# CHLRE_10g428050v5 (Uncharacterized protein), Chlamydomonas reinhardtii

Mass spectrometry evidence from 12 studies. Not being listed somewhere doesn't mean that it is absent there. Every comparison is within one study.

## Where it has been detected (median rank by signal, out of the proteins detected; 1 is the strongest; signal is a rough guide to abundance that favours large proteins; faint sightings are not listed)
- cultured cells: rank 1600 of 2900 (12 studies, middle half 1200 to 1800)

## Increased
- very low CO2 (24 h) vs high CO2, in wild type — Chlamydomonas reinhardtii CC-4349 cells grown photoautotrophically — 1.8-fold (n=6)

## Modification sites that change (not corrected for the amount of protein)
- S1089 phosphorylation (CHLRE_10g428050v5): high light for 24 h vs normal light — Chlamydomonas reinhardtii cells grown photoautotrophically in TP medium (strains CC-124, CC-125 and CC-4375 IFT46::YFP) — 2.2-fold lower (n=12)